## Dlgap1 – Disks large-associated protein 1 in Mus musculus

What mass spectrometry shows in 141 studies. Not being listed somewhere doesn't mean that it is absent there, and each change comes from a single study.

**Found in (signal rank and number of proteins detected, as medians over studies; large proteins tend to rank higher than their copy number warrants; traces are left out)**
thalamus: #1200 of 8800 (1 study)
olfactory bulb: #940 of 5200 (2 studies, 840 to 1000)
prefrontal cortex: #960 of 5100 (3 studies, 740 to 1300)
frontal cortex: #1200 of 5400 (2 studies, 870 to 1500)
hippocampus: #1100 of 4400 (35 studies, middle half 750 to 1300)
cerebral cortex: #1400 of 5600 (12 studies, middle half 1200 to 1700)
dentate gyrus: #1300 of 3800 (2 studies, 930 to 1700)
brain: #1600 of 5600 (36 studies, middle half 1200 to 2300)
hippocampal CA pyramidal cell layer: #1400 of 3800 (1 study)
cortex: #1600 of 4200 (1 study)
motor cortex: #1100 of 2100 (1 study)
dentate gyrus granule cell layer: #1500 of 3700 (1 study)
cerebellum: #2000 of 6000 (7 studies, 1000 to 3200)
striatum: #2000 of 5700 (7 studies, 950 to 3200)
Purkinje cells: #1500 of 2600 (1 study)
cortical neurons: #2500 of 6000 (3 studies, 2200 to 4000)
hippocampal graft (Homo sapiens with Mus musculus): #2900 of 7600 (1 study)
mini-oocytes: #2900 of 6000 (1 study)
cortical neurons (Mus musculus with West Nile virus): #2600 of 4800 (1 study)
kidney: #4200 of 11000 (1 study)
primary neurons: #4000 of 9200 (1 study)
hippocampal neurons: #3600 of 7300 (2 studies, 3400 to 3800)
hypothalamus: #3700 of 6300 (5 studies, 2300 to 4200)
neural retina: #3800 of 6200 (2 studies, 3700 to 3900)
retina: #4500 of 7300 (3 studies, 1500 to 4500)

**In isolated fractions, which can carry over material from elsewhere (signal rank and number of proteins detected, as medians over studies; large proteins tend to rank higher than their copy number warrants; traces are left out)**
hippocampus, synaptic membranes: #310 of 2900 (1 study)
prefrontal cortex, synaptic membranes: #410 of 3100 (1 study)
cerebral cortex, synaptoneurosomes: #690 of 8600 (1 study)
hippocampus, synaptosomes: #520 of 4800 (5 studies, 450 to 1200)
hippocampus, FACS-sorted mossy fiber synaptosomes: #420 of 2400 (1 study)
brain, synaptic vesicles: #520 of 3100 (1 study)
brain, membranes: #620 of 3900 (3 studies, 560 to 1000)
hippocampus, autophagic vesicles: #440 of 1800 (1 study)
brain, synaptoneurosomes: #740 of 4300 (1 study)
cerebral cortex, synaptosomes: #1100 of 6400 (2 studies, 630 to 1600)
cerebellum, synaptic membranes: #840 of 3000 (1 study)
hippocampus, P2 membrane fraction: #820 of 2900 (1 study)
hippocampus, cytosol: #2000 of 7800 (1 study)
striatum, synaptosomes: #2100 of 7800 (1 study)
cerebral cortex, cytosol: #2200 of 8200 (1 study)

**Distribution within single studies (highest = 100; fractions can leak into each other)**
brain 100, kidney 10, liver 7
brain 100, liver 20, kidney 16
brain 100
hippocampus 100, frontal cortex 72, olfactory bulb 55, cerebellum 54, down to tectum 25

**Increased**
4 weeks vs 1 week of age [brain of C57BL/6J mice]: 3.1x (n=9)

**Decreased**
Lamp2a knockout vs wild type [cortex and hippocampus of mouse brain]: 1.9x (n=3)

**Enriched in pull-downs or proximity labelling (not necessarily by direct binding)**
astrocyte TurboID pull-down vs tdTomato control pull-down, both PBS-injected [streptavidin pull-downs of biotinylated proteins from cortex of adult mice with astrocyte-specific AAV expression]: 6.3x (n=3)
astrocyte TurboID pull-down vs tdTomato control pull-down, both LPS-injected [streptavidin pull-downs of biotinylated proteins from cortex of adult mice with astrocyte-specific AAV expression]: 7.1x (n=3)
PKA phospho-substrate antibody pull-down vs IgG control [anti-PKA phospho-substrate (RRXS/T) pull-downs from wild-type mouse brain]: quantified only in PKA substrate IP (n=4)
PSD95 turboID vs cytosolic turboID [streptavidin pull-downs of biotinylated proteins from mouse cortical neurons]: 3.8x (n=2)
Homer1 turboID vs cytosolic turboID [streptavidin pull-downs of biotinylated proteins from mouse cortical neurons]: 2.6x (n=2)
PSD95 turboID vs no turboID [streptavidin pull-downs of biotinylated proteins from mouse cortical neurons]: 28x (n=2)
PSD95 BioID pull-down vs luciferase BioID control [BioID streptavidin pull-downs from cultured mouse cortical neurons]: 2.3x (n=3)
PSD95 intrabody-TurboID vs control TurboID, wild-type mice, 1 month [biotinylated proteins captured from hippocampal CA1 pyramidal neurons of mice]: 5.2x (n=4)
PSD95 intrabody-TurboID vs control TurboID, AppNL-G-F mice, 1 month [biotinylated proteins captured from hippocampal CA1 pyramidal neurons of mice]: 3.3x (n=4)
PSD95 intrabody-TurboID vs control TurboID, wild-type mice, 6 months [biotinylated proteins captured from hippocampal CA1 pyramidal neurons of mice]: 4.1x (n=4)
PSD95 intrabody-TurboID vs control TurboID, AppNL-G-F mice, 6 months [biotinylated proteins captured from hippocampal CA1 pyramidal neurons of mice]: 4x (n=4); this study has 4 more such comparisons
PSD95-FLAG pull-down vs no-FLAG control [anti-FLAG pull-downs from hippocampus of P150 mice]: 44x (n=3)
anti-DDX41 pull-down from wild-type vs IgG control pull-down [anti-DDX41 or IgG immunoprecipitates from mouse retina]: 4x (n=4)
PSD-targeted TurboID vs no TurboID [streptavidin pull-downs from somatosensory cortex of Tlx3-Cre mice (layer 5 IT neurons)]: 83x (n=2)
PSD-targeted TurboID vs cytoplasmic TurboID [streptavidin pull-downs from somatosensory cortex of Tlx3-Cre mice (layer 5 IT neurons)]: 4.5x (n=3)
PSD-targeted TurboID vs no TurboID [streptavidin pull-downs from somatosensory cortex of Sim1-Cre mice (layer 5 PT neurons)]: 70x (n=2)
PSD-targeted TurboID vs cytoplasmic TurboID [streptavidin pull-downs from somatosensory cortex of Sim1-Cre mice (layer 5 PT neurons)]: 5.4x (n=3)

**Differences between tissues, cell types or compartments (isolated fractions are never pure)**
cerebellum vs hippocampus, males [Mus musculus synaptic membranes]: 2.8x lower (n=4)
dorsal spinal cord vs dorsal root ganglia [Mus musculus]: 3.8x higher (n=6)
kidney vs brain [Mus musculus]: 9.7x lower (n=2)
kidney vs brain [Mus musculus]: 6.2x lower (n=2)
liver vs brain [Mus musculus]: 14x lower (n=2)
liver vs brain [Mus musculus]: 5.1x lower (n=2)

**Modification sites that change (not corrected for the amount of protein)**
S134 phosphorylation (Q9D415): high KCl (56 mM, 5 min) vs low KCl (5.6 mM, 5 min) [cultured hippocampal neurons from mouse embryos (DIV21)]: 1.7x lower (n=4)
S144 phosphorylation (Q9D415): high KCl (56 mM, 5 min) vs low KCl (5.6 mM, 5 min) [cultured hippocampal neurons from mouse embryos (DIV21)]: 1.7x lower (n=4)
S154 phosphorylation (Q9D415): low dose SKF vs vehicle [striatum of mice]: 2.3x higher (n=4)
S169 phosphorylation (Q9D415): pilocarpine-induced status epilepticus vs mock treatment, both 4 h after, diazepam given to both [hippocampus of adult male C57BL/6N mice]: 1.5x lower (n=4)
S509 phosphorylation (Q9D415): pilocarpine-induced status epilepticus vs mock treatment, both 4 h after, diazepam given to both [hippocampus of adult male C57BL/6N mice]: 1.3x higher (n=4)
S973 phosphorylation (Q9D415): high KCl (56 mM, 5 min) vs low KCl (5.6 mM, 5 min) [cultured hippocampal neurons from mouse embryos (DIV21)]: 1.5x lower (n=4)
T120 phosphorylation (Q9D415): high KCl (56 mM, 5 min) vs low KCl (5.6 mM, 5 min) [cultured hippocampal neurons from mouse embryos (DIV21)]: 2.3x lower (n=4)
T175 phosphorylation (Q9D415): high KCl (56 mM, 5 min) vs low KCl (5.6 mM, 5 min) [cultured hippocampal neurons from mouse embryos (DIV21)]: 2.2x lower (n=4)